**PSMA7 – Proteasome subunit alpha type, Macaca mulatta [H9FXA8]**

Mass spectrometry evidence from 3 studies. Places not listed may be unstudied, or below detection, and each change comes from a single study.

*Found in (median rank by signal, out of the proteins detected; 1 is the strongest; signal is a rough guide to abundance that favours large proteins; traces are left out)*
• thymus: #540 of 6800 (1 study)
• duodenum: #600 of 5900 (1 study)
• spleen: #630 of 6400 (1 study)
• pituitary gland: #670 of 7200 (1 study)
• fallopian tube: #720 of 6400 (1 study)
• ileocecum: #700 of 5300 (1 study)
• stomach: #800 of 6600 (1 study)
• skeletal muscle: #470 of 2000 (1 study)
• facial skin: #680 of 3400 (1 study)
• frontal pole: #930 of 6000 (1 study)
• adrenal gland: #1000 of 7100 (1 study)
• cecum: #990 of 6500 (1 study)
• skin of back: #910 of 5300 (1 study)
• lung: #980 of 6200 (1 study)
• pancreas: #910 of 5300 (1 study)
• liver: #910 of 4900 (1 study)
• hypothalamus: #1000 of 6100 (1 study)
• superior temporal gyrus: #1100 of 6000 (1 study)
• supramarginal gyrus: #1200 of 6200 (1 study)
• kidney: #1200 of 5900 (1 study)
• uterus: #1100 of 4800 (1 study)
• heart: #930 of 3300 (1 study)
• carotid artery: #1100 of 4500 (1 study)
• thyroid gland: #1200 of 5000 (1 study)
• seminal plasma: #720 of 1600 (1 study)
• femoral artery: #1100 of 3500 (1 study)
• entorhinal cortex: #660 of 1300 (1 study)
• femoral vein: #1100 of 3300 (1 study)
• hippocampus: #1500 of 5800 (1 study)
• primary visual cortex: #740 of 1200 (1 study)
• dorsolateral prefrontal cortex: #720 of 1100 (1 study)
• ovary: #1500 of 4400 (1 study)
• aortic arch: #1700 of 4800 (1 study)